**gmh3, Alpha-1,2-galactosyltransferase gmh3, Schizosaccharomyces pombe [Q10359]**

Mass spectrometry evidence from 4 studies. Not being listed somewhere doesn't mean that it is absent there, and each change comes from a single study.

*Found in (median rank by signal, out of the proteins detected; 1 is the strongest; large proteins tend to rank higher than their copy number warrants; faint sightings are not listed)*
* cultured cells — rank 1500 of 3000 (2 studies, 1300 to 1800)

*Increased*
* Schizosaccharomyces pombe whole-cell lysates | phosphate-free medium for 8 h vs before starvation | 1.5×
* Schizosaccharomyces pombe whole-cell lysates | phosphate-free medium for 12 h vs before starvation | 1.4×
* Schizosaccharomyces pombe whole-cell lysates | phosphate-free medium for 24 h vs before starvation | 1.3×
* culture medium of Schizosaccharomyces pombe cells grown in defined synthetic medium for 12 h | phosphate starvation for 12 h vs phosphate-replete medium | 5.4× (n=3)